## PIH1 N-terminal domain-containing protein (PF3D7_1010900) in Plasmodium falciparum

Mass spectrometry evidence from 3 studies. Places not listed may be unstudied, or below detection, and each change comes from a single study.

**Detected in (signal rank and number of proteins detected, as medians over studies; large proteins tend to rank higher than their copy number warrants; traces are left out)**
  cultured cells [no. 1800 of 3800 (2 studies, 1300 to 2400)]
  stage V gametocytes [no. 1500 of 2300 (1 study)]
  gametocytes [no. 2600 of 4300 (1 study)]

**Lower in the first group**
  DPL deletion vs wild type, day 6, in Plasmodium falciparum IGP2 gametocytes in cultured human red blood cells: 1.5x (n=4)
  DPL deletion vs wild type, day 9, in Plasmodium falciparum IGP2 gametocytes in cultured human red blood cells: 2.5x (n=4)
  DPL deletion vs wild type, day 12, in Plasmodium falciparum IGP2 gametocytes in cultured human red blood cells: 2.8x (n=4)